# Drosophila melanogaster Lsd-2 (Lipid storage droplets surface-binding protein 2) [Q9VXY7]

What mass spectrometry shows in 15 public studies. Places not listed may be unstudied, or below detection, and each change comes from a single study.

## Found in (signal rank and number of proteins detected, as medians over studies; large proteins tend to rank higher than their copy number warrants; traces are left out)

• embryo | no. 150 of 1600 (1 study)
• whole body | no. 510 of 4900 (2 studies, 460 to 560)
• preblastoderm embryo extract | no. 520 of 2500 (1 study)
• head | no. 780 of 4600 (4 studies, 300 to 1400)
• prepupa | no. 1000 of 6900 (1 study)
• larva | no. 1000 of 5100 (2 studies, 570 to 1500)
• female reproductive tract | no. 700 of 1700 (1 study)
• flight muscle | no. 880 of 2200 (1 study)
• testis | no. 1900 of 5700 (1 study)
• midgut | no. 1300 of 2400 (1 study)

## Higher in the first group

• POLγ exonuclease-deficient mtDNA mutator vs tamas wild-type control — fat body of third instar Drosophila melanogaster larvae — 1.5-fold (n=4)

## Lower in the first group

• Lsp2 knockdown vs control — Drosophila melanogaster prepupae — 1.7-fold (n=6)

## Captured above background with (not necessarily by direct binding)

• cytosolic V5-TurboID vs lacZ without TurboID — NeutrAvidin pull-downs of biotinylated proteins from fat body of Drosophila melanogaster larvae 6 h after wing imaginal disc ablation — 11-fold (n=3)
• cytosolic V5-TurboID vs lacZ without TurboID — NeutrAvidin pull-downs of biotinylated proteins from fat body of Drosophila melanogaster larvae 0 h after wing imaginal disc ablation — 10-fold (n=3)
• cytosolic V5-TurboID vs lacZ without TurboID — NeutrAvidin pull-downs of biotinylated proteins from fat body of non-ablated Drosophila melanogaster larvae, sampled at the 0 h time point — 10-fold (n=3)
• Cmb:GFP with GFP nanobody-TurboID vs flies without Cmb:GFP — streptavidin pull-downs from testes lysates of Drosophila expressing GFP nanobody-TurboID — 2.2-fold (n=3)